== Soluble protein fraction of mouse triceps brachii muscle (rows 1–238 of 716) ==

Triceps brachii muscle from wild-type mice and FLExDUX4 mice was pooled across sexes and across sedentary and voluntary wheel-running conditions. FLExDUX4 mice carry a human DUX4 transgene that is expressed at low, leaky levels and models facioscapulohumeral muscular dystrophy. This fraction is the detergent-soluble supernatant left after a low-speed spin that pellets the myofibrils.

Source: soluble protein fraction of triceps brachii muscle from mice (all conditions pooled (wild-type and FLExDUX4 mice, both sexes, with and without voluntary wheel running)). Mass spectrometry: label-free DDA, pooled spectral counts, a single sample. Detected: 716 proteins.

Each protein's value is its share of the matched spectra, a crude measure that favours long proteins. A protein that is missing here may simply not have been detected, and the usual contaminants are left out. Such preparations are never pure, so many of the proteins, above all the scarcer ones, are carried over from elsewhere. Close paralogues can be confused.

gene	protein name	abundance (ppm)
Myh4	Myosin-4	29000
Ckm	Creatine kinase M-type	20000
Ttn	Titin	13000
Mylpf	Myosin regulatory light chain 2, skeletal muscle isoform	11000
Flnc	Filamin-C	9300
Pvalb	Parvalbumin alpha	9300
Acta1	Actin, alpha skeletal muscle	9200
Eno3	Beta-enolase	9100
Atp5f1b	ATP synthase F(1) complex catalytic subunit beta, mitochondrial	8900
Myl1	Myosin light chain 1/3, skeletal muscle isoform	8700
Tpm1	Tropomyosin alpha-1 chain	8300
Aldoa	Fructose-bisphosphate aldolase A	8200
Pygm	Glycogen phosphorylase, muscle form	8000
Hspa8	Heat shock cognate 71 kDa protein	6600
Naca	Nascent polypeptide-associated complex subunit alpha, muscle-specific form	6600
Srl	Sarcalumenin	5900
Atp2a1	Sarcoplasmic/endoplasmic reticulum calcium ATPase 1	5800
Hspa9	Stress-70 protein, mitochondrial	5700
Myh1	Myosin-1	5700
Plec	Plectin	5400
Hspd1	60 kDa heat shock protein, mitochondrial	5300
Ca3	Carbonic anhydrase 3	5300
Ak1	Adenylate kinase isoenzyme 1	5200
Mb	Myoglobin	5200
Tnnc2	Troponin C, skeletal muscle	4900
Gapdh	Glyceraldehyde-3-phosphate dehydrogenase	4900
Des	Desmin	4900
Pgm1	Phosphoglucomutase-1	4800
Sptan1	Spectrin alpha chain, non-erythrocytic 1	4800
Tpi1	Triosephosphate isomerase	4500
Anxa6	Annexin A6	4400
Uqcrc1	Cytochrome b-c1 complex subunit 1, mitochondrial	4300
Casq1	Calsequestrin-1	4100
Cacna2d1	Voltage-dependent calcium channel subunit alpha-2/delta-1	4100
Actn3	Alpha-actinin-3	4100
Ckmt2	Creatine kinase S-type, mitochondrial	4100
Hspa5	Endoplasmic reticulum chaperone BiP	4000
Pkm	Pyruvate kinase PKM	4000
Cmya5	Cardiomyopathy-associated protein 5	3900
Atp5f1a	ATP synthase F(1) complex subunit alpha, mitochondrial	3900
Pgk1	Phosphoglycerate kinase 1	3900
Vim	Vimentin	3700
Idh3a	Isocitrate dehydrogenase [NAD] subunit alpha, mitochondrial	3700
Calm1	Calmodulin-1	3600
Synm	Synemin	3600
Vcp	Transitional endoplasmic reticulum ATPase	3500
Aco2	Aconitate hydratase, mitochondrial	3500
Stip1	Stress-induced-phosphoprotein 1	3500
Ndufs1	NADH-ubiquinone oxidoreductase 75 kDa subunit, mitochondrial	3500
P4hb	Protein disulfide-isomerase	3500
Got1	Aspartate aminotransferase, cytoplasmic	3400
Gpi	Glucose-6-phosphate isomerase	3300
Uqcrc2	Cytochrome b-c1 complex subunit 2, mitochondrial	3300
Tubb4b	Tubulin beta-4B chain	3300
Ppp1r3a	Protein phosphatase 1 regulatory subunit 3A	3100
Ldha	L-lactate dehydrogenase A chain	3100
Tnnt3	Troponin T, fast skeletal muscle	3100
Pgam2	Phosphoglycerate mutase 2	3100
Serpina1b	Alpha-1-antitrypsin 1-2	3100
Ogdh	2-oxoglutarate dehydrogenase complex component E1	3000
Gstp1	Glutathione S-transferase P 1	3000
Idh2	Isocitrate dehydrogenase [NADP], mitochondrial	3000
Atp5pd	ATP synthase peripheral stalk subunit d, mitochondrial	2900
Ldb3	LIM domain-binding protein 3	2800
Gyg1	Glycogenin-1	2800
Mdh2	Malate dehydrogenase, mitochondrial	2800
Apoa1	Apolipoprotein A-I	2800
Sh3bgr	SH3 domain-binding glutamic acid-rich protein	2700
Hba	Hemoglobin subunit alpha	2700
Prdx6	Peroxiredoxin-6	2700
Bin1	Myc box-dependent-interacting protein 1	2700
Tuba4a	Tubulin alpha-4A chain	2700
Ndrg2	Protein NDRG2	2600
Ankrd2	Ankyrin repeat domain-containing protein 2	2600
Apoa4	Apolipoprotein A-IV	2600
Hpx	Hemopexin	2600
Lrpap1	Alpha-2-macroglobulin receptor-associated protein	2500
Coq9	Ubiquinone biosynthesis protein COQ9, mitochondrial	2500
Fh	Fumarate hydratase, mitochondrial	2500
Hint1	Adenosine 5'-monophosphoramidase HINT1	2400
Trim72	Tripartite motif-containing protein 72	2400
Lgals1	Galectin-1	2400
Plin4	Perilipin-4	2400
Vcl	Vinculin	2400
Smtnl2	Smoothelin-like protein 2	2400
Cycs	Cytochrome c, somatic	2200
Vdac1	Non-selective voltage-gated ion channel VDAC1	2200
Hnrnpa2b1	Heterogeneous nuclear ribonucleoproteins A2/B1	2200
Pdhb	Pyruvate dehydrogenase E1 component subunit beta, mitochondrial	2200
Acaa2	3-ketoacyl-CoA thiolase, mitochondrial	2200
Ppp2r1a	Serine/threonine-protein phosphatase 2A 65 kDa regulatory subunit A alpha isoform	2200
Eno1	Alpha-enolase	2200
Pfkm	ATP-dependent 6-phosphofructokinase, muscle type	2100
Sod2	Superoxide dismutase [Mn], mitochondrial	2100
Calr	Calreticulin	2100
Park7	Parkinson disease protein 7 homolog	2100
Prelp	Prolargin	2100
Ywhaz	14-3-3 protein zeta/delta	2100
Map4	Microtubule-associated protein 4	2100
Tnni2	Troponin I, fast skeletal muscle	2000
Pcmt1	Protein-L-isoaspartate(D-aspartate) O-methyltransferase	2000
Etfb	Electron transfer flavoprotein subunit beta	2000
Tpm2	Tropomyosin beta chain	2000
Pebp1	Phosphatidylethanolamine-binding protein 1	2000
Nme2	Nucleoside diphosphate kinase B	2000
Pbxip1	Pre-B-cell leukemia transcription factor-interacting protein 1	2000
Mdh1	Malate dehydrogenase, cytoplasmic	2000
Hsp90ab1	Heat shock protein HSP 90-beta	2000
Hspe1	10 kDa heat shock protein, mitochondrial	2000
Cryab	Alpha-crystallin B chain	1900
Serpina3k	Serine protease inhibitor A3K	1900
Pdha1	Pyruvate dehydrogenase E1 component subunit alpha, somatic form, mitochondrial	1900
Pacsin3	Protein kinase C and casein kinase II substrate protein 3	1900
Acadl	Long-chain specific acyl-CoA dehydrogenase, mitochondrial	1900
Aldh2	Aldehyde dehydrogenase, mitochondrial	1900
Ces1c	Carboxylesterase 1C	1800
Canx	Calnexin	1800
Dctn2	Dynactin subunit 2	1800
Plin3	Perilipin-3	1800
Pdia3	Protein disulfide-isomerase A3	1800
Hspb6	Heat shock protein beta-6	1800
Sgca	Alpha-sarcoglycan	1800
Cox5a	Cytochrome c oxidase subunit 5A, mitochondrial	1800
Bag3	BAG family molecular chaperone regulator 3	1800
Hsp90b1	Endoplasmin	1800
Lmna	Prelamin-A/C	1800
Pdhx	Pyruvate dehydrogenase protein X component, mitochondrial	1800
Psmc3	26S proteasome regulatory subunit 6A	1800
Glo1	Lactoylglutathione lyase	1800
Eef1d	Elongation factor 1-delta	1800
Ldhb	L-lactate dehydrogenase B chain	1800
Sdha	Succinate dehydrogenase [ubiquinone] flavoprotein subunit, mitochondrial	1800
Dlst	Dihydrolipoyllysine-residue succinyltransferase component of 2-oxoglutarate dehydrogenase complex, mitochondrial	1700
Lamc1	Laminin subunit gamma-1	1700
Nefm	Neurofilament medium polypeptide	1700
Glud1	Glutamate dehydrogenase 1, mitochondrial	1700
Sod1	Superoxide dismutase [Cu-Zn]	1700
Cavin1	Caveolae-associated protein 1	1700
Plpbp	Pyridoxal phosphate homeostasis protein	1700
Synpo2	Synaptopodin-2	1700
Nsfl1c	NSFL1 cofactor p47	1700
Ndufv2	NADH dehydrogenase [ubiquinone] flavoprotein 2, mitochondrial	1700
Hspb1	Heat shock protein beta-1	1700
Myom1	Myomesin-1	1700
Eef1a2	Elongation factor 1-alpha 2	1600
Fbn1	Fibrillin-1	1600
Dlat	Dihydrolipoyllysine-residue acetyltransferase component of pyruvate dehydrogenase complex, mitochondrial	1600
Ftl1	Ferritin light chain 1	1600
Fth1	Ferritin heavy chain	1600
Ca2	Carbonic anhydrase 2	1600
Serpina1e	Alpha-1-antitrypsin 1-5	1600
Col6a1	Collagen alpha-1(VI) chain	1600
Lum	Lumican	1600
Ppp1r7	Protein phosphatase 1 regulatory subunit 7	1600
Txlnb	Beta-taxilin	1600
Gstm2	Glutathione S-transferase Mu 2	1600
Uqcrb	Cytochrome b-c1 complex subunit 7	1600
Oxct1	Succinyl-CoA:3-ketoacid coenzyme A transferase 1, mitochondrial	1600
Tagln	Transgelin	1600
Myl3	Myosin light chain 3	1500
Dld	Dihydrolipoyl dehydrogenase, mitochondrial	1500
Rad23b	UV excision repair protein RAD23 homolog B	1500
Prdx3	Thioredoxin-dependent peroxide reductase, mitochondrial	1500
Gatd3	Glutamine amidotransferase-like class 1 domain-containing protein 3, mitochondrial	1500
Etfa	Electron transfer flavoprotein subunit alpha, mitochondrial	1500
Cdh13	Cadherin-13	1500
Serpinc1	Antithrombin-III	1500
Got2	Aspartate aminotransferase, mitochondrial	1500
Mrps36	28S ribosomal protein S36, mitochondrial	1500
Ywhae	14-3-3 protein epsilon	1500
Rdx	Radixin	1500
Dpysl2	Dihydropyrimidinase-related protein 2	1500
Rnh1	Ribonuclease inhibitor	1500
Prdx5	Peroxiredoxin-5, mitochondrial	1300
Mpst	3-mercaptopyruvate sulfurtransferase	1300
Rps27a	Ubiquitin-ribosomal protein eS31 fusion protein	1300
Psma1	Proteasome subunit alpha type-1	1300
Hnrnpk	Heterogeneous nuclear ribonucleoprotein K	1300
Aldh4a1	Delta-1-pyrroline-5-carboxylate dehydrogenase, mitochondrial	1300
Nol3	Nucleolar protein 3	1300
Hibadh	3-hydroxyisobutyrate dehydrogenase, mitochondrial	1300
Ndufs2	NADH dehydrogenase [ubiquinone] iron-sulfur protein 2, mitochondrial	1300
Ywhag	14-3-3 protein gamma	1300
Hspa1a	Heat shock 70 kDa protein 1A	1300
Psap	Prosaposin	1300
Cacnb1	Voltage-dependent L-type calcium channel subunit beta-1	1300
Lrrc20	Leucine-rich repeat-containing protein 20	1300
Cavin2	Caveolae-associated protein 2	1300
Ndufb7	NADH dehydrogenase [ubiquinone] 1 beta subcomplex subunit 7	1300
Mavs	Mitochondrial antiviral-signaling protein	1300
Calu	Calumenin	1300
Actn2	Alpha-actinin-2	1300
Ugp2	UTP--glucose-1-phosphate uridylyltransferase	1300
Ech1	Delta(3,5)-Delta(2,4)-dienoyl-CoA isomerase, mitochondrial	1300
St13	Hsc70-interacting protein	1300
Chchd3	MICOS complex subunit Mic19	1200
Scrn3	Secernin-3	1200
Eef2	Elongation factor 2	1200
Fabp3	Fatty acid-binding protein, heart	1200
Acat1	Acetyl-CoA acetyltransferase, mitochondrial	1200
Pdia6	Protein disulfide-isomerase A6	1200
Cfl2	Cofilin-2	1200
Prdx2	Peroxiredoxin-2	1200
Uchl3	Ubiquitin carboxyl-terminal hydrolase isozyme L3	1200
Phb	Prohibitin	1200
Psme1	Proteasome activator complex subunit 1	1200
Aldh6a1	Methylmalonate-semialdehyde/malonate-semialdehyde dehydrogenase [acylating], mitochondrial	1200
Nap1l4	Nucleosome assembly protein 1-like 4	1200
Lamb1	Laminin subunit beta-1	1200
Idh1	Isocitrate dehydrogenase [NADP] cytoplasmic	1200
Eif3j1	Eukaryotic translation initiation factor 3 subunit J-A	1200
Anxa5	Annexin A5	1200
Dnm1l	Dynamin-1-like protein	1200
Mup6	Major urinary protein 6	1200
Tmod4	Tropomodulin-4	1200
Nefl	Neurofilament light polypeptide	1200
Spr	Sepiapterin reductase	1200
Ndufa8	NADH dehydrogenase [ubiquinone] 1 alpha subcomplex subunit 8	1100
Ak2	Adenylate kinase 2, mitochondrial	1100
Fmod	Fibromodulin	1100
Fkbp3	Peptidyl-prolyl cis-trans isomerase FKBP3	1100
Qdpr	Dihydropteridine reductase	1100
Cyc1	Cytochrome c1, heme protein, mitochondrial	1100
Cox5b	Cytochrome c oxidase subunit 5B, mitochondrial	1100
Cox4i1	Cytochrome c oxidase subunit 4 isoform 1, mitochondrial	1100
Cs	Citrate synthase, mitochondrial	1100
Ca1	Carbonic anhydrase 1	1100
Tpt1	Translationally-controlled tumor protein	1100
Ube2n	Ubiquitin-conjugating enzyme E2 N	1100
Serpina1a	Alpha-1-antitrypsin 1-1	1100
Fkbp1a	Peptidyl-prolyl cis-trans isomerase FKBP1A	1100
Ckb	Creatine kinase B-type	1100
Ubqln4	Ubiquilin-4	1100
Ppa1	Inorganic pyrophosphatase	1100
Akr1b1	Aldo-keto reductase family 1 member B1	1100
Ktn1	Kinectin	1100
Nucb1	Nucleobindin-1	1100
Sdhb	Succinate dehydrogenase [ubiquinone] iron-sulfur subunit, mitochondrial	1100

Glycolytic enzymes, creatine kinase, parvalbumin, myoglobin and carbonic anhydrase 3 sit near the top alongside mitochondrial chaperones and respiratory proteins, typical of cytosolic and organelle content in skeletal muscle. Many sarcomeric proteins, myosin-4 foremost, are also abundant, because a 1000 x g spin separates the fractions only crudely. Values are each protein's share of spectral counts in the fraction, not absolute amounts.